## Serum amino acids in weight-stable pancreatic cancer patients compared with control patients

Serum was taken from patients with pancreatic cancer who had not lost weight and from control patients without pancreatic cancer. All donors were undergoing abdominal surgery, and the cancer patients were well enough for tumour resection. Amino acids were measured by targeted LC-MS/MS to look for metabolic signs related to cancer cachexia, the muscle wasting common in this cancer.

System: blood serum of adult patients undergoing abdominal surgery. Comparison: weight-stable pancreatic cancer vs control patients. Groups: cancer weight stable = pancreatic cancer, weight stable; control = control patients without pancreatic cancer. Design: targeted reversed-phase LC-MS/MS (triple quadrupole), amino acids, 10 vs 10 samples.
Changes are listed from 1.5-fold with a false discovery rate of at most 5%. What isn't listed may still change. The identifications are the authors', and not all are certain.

Of 37 compounds compared, none was higher and 1 lower in “cancer weight stable” than in “control”.

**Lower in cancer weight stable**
compound,fold change
3-Methylhistidine,1.7-fold

3-Methylhistidine is released when methylated actin and myosin are broken down, so it is often used as a marker of muscle protein turnover. Its level in blood also depends strongly on meat intake and kidney clearance. A lower value in cancer patients may therefore reflect diet rather than slower muscle breakdown.